**PE O-18:1_22:6**

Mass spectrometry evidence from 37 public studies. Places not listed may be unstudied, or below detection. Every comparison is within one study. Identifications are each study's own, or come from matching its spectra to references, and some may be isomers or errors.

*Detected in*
  blood plasma (Mus musculus) | 4 studies
  blood plasma (Homo sapiens) | 3 studies
  MIA PaCa-2 cells (Homo sapiens) | 3 studies
  liver (Mus musculus) | 3 studies
  PANC-1 cells (Homo sapiens) | 2 studies
  white adipose tissue (Mus musculus) | 2 studies
  heart (Mus musculus) | 2 studies
  blood plasma (Rattus norvegicus) | 2 studies
  skeletal muscle (Danio rerio) | 1 study
  whole body (Haemonchus contortus) | 1 study
  tongue (Homo sapiens) | 1 study
  breast milk (Homo sapiens) | 1 study
  A549 cells (Homo sapiens) | 1 study
  A549 cells (Homo sapiens with Rickettsia parkeri) | 1 study
  subcutaneous adipocytes (Homo sapiens) | 1 study
  RCC4 cells (Homo sapiens) | 1 study
  HT-1080 cells (Homo sapiens) | 1 study
  MCF10A cells (Homo sapiens) | 1 study
  brain (Mesocricetus auratus) | 1 study
  C2C12 cells (Mus musculus) | 1 study
  adrenal gland (Mus musculus) | 1 study
  brain (Mus musculus) | 1 study
  brown adipose tissue (Mus musculus) | 1 study
  ear skin (Mus musculus) | 1 study
  eye (Mus musculus) | 1 study
  kidney (Mus musculus) | 1 study
  skeletal muscle (Mus musculus) | 1 study
  small intestine (Mus musculus) | 1 study
  testis (Mus musculus) | 1 study
  retina (Mus musculus) | 1 study
  lung airways (Mus musculus) | 1 study
  adipose tissue (Mus musculus) | 1 study
  blood serum (Mus musculus) | 1 study
  heart ventricle (Mus musculus) | 1 study
  CD8+ T cells (Mus musculus) | 1 study
  bone marrow-derived macrophages (Mus musculus) | 1 study
  blood serum (Rattus norvegicus) | 1 study
  hippocampus (Rattus norvegicus) | 1 study
  gastrocnemius muscle (Rattus norvegicus) | 1 study
  heart (Rattus norvegicus) | 1 study
  kidney (Rattus norvegicus) | 1 study
  lung (Rattus norvegicus) | 1 study
  liver (Rattus norvegicus) | 1 study
  optic chiasm (Xenopus laevis) | 1 study
  optic tectum (Xenopus laevis) | 1 study

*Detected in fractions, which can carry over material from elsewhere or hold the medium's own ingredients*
  skeletal muscle, mitochondria (Homo sapiens) | 1 study
  skeletal muscle, mitochondria (Mus musculus) | 1 study
  kidney cortex, mitochondria (Rattus norvegicus) | 1 study

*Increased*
  high-fat diet vs low-fat control diet, before meal [blood plasma of rats fed a high-fat diet vs blood plasma of rats fed a low-fat control diet]: 1.6× (n=10)
  alkylglycerol diet vs standard chow, in dilated cardiomyopathy [blood plasma of 26-week-old female mice]: 11× (n=7)
  alkylglycerol diet vs standard chow, in non-transgenic mice [blood plasma of 26-week-old female mice]: 8.2× (n=11)
  alkylglycerol diet vs standard chow, in dilated cardiomyopathy [blood plasma of 26-week-old male mice]: 7.9× (n=8)
  alkylglycerol diet vs standard chow, in dilated cardiomyopathy [ventricles of 26-week-old female mice]: 2.2× (n=7)
  alkylglycerol diet vs standard chow, in non-transgenic mice [ventricles of 26-week-old female mice]: 3.6× (n=11)
  alkylglycerol diet vs standard chow, in dilated cardiomyopathy [ventricles of 26-week-old male mice]: 2.5× (n=8)
  alkylglycerol diet vs standard chow, in non-transgenic mice [ventricles of 26-week-old male mice]: 2.4× (n=7)
  caPI3K transgene (homozygous) vs non-transgenic, females [ventricles of approximately 20-week-old female FVB/N mice]: 1.6× (n=12)

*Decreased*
  dnPI3K transgene (homozygous) vs non-transgenic, females [atria of approximately 20-week-old female FVB/N mice]: 2.5× (n=10)
  dnPI3K transgene (heterozygous) vs non-transgenic, females [atria of approximately 20-week-old female FVB/N mice]: 2.1× (n=10)
  dnPI3K transgene (homozygous) vs non-transgenic, males [atria of approximately 20-week-old male FVB/N mice]: 2.3× (n=7)
  dnPI3K transgene (heterozygous) vs non-transgenic, males [atria of approximately 20-week-old male FVB/N mice]: 2.1× (n=10)
  lauric acid-rich diet vs normal chow, both with vehicle [plasma of female mice with experimental autoimmune encephalomyelitis]: 5.2× (n=9)
  swim training (4 weeks) vs non-swimming [hearts (ventricles) of adult male FVB/N mice]: 1.6× (n=6)
  Fads2 knockout vs wild type [liver of 8-10 week old male C57BL/6J mice]: 1.8× (n=3)
  gemcitabine-resistant vs control [human Panc1 pancreatic ductal adenocarcinoma cells]: 3.6× (n=3)
  dnPI3K transgene (homozygous) vs non-transgenic, females [ventricles of approximately 20-week-old female FVB/N mice]: 2.9× (n=11)
  dnPI3K transgene (heterozygous) vs non-transgenic, females [ventricles of approximately 20-week-old female FVB/N mice]: 1.8× (n=10)
  dnPI3K transgene (homozygous) vs non-transgenic, males [ventricles of approximately 20-week-old male FVB/N mice]: 2.4× (n=7)
  dnPI3K transgene (heterozygous) vs non-transgenic, males [ventricles of approximately 20-week-old male FVB/N mice]: 1.9× (n=10)